**Pseudomonas putida Putative glucose-6-phosphate 1-epimerase (PP_5332) [Q88C51]**

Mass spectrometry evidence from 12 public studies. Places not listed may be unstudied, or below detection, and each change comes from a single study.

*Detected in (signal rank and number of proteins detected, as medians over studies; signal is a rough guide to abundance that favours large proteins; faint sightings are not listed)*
- cultured cells; #1100 of 2100 (12 studies, middle half 950 to 1100)

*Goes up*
- 24 h vs 8 h in deepwell plates, in Pseudomonas putida KT2440 engineered strain 2595: 2.2x (n=3)
- 48 h vs 8 h in tubes, in Pseudomonas putida KT2440 engineered strain 2595: 2.3x (n=3)
- CRISPRi PP_0812+PP_0813+PP_0814 vs control strain, in Pseudomonas putida KT2440 CRISPRi strains engineered for isoprenol production: 1.8x (n=3)

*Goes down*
- CRISPRi of PP_0226, PP_2339, PP_3365 vs control strain, in Pseudomonas putida KT2440 cultures: 3.5x (n=3)
- 0.5 uM PQQ vs DMSO, start-phase culture, in Pseudomonas putida KT2440 cells: 1.6x (n=4)
- 50 uM PQQ vs DMSO, start-phase culture, in Pseudomonas putida KT2440 cells: 3.5x (n=4)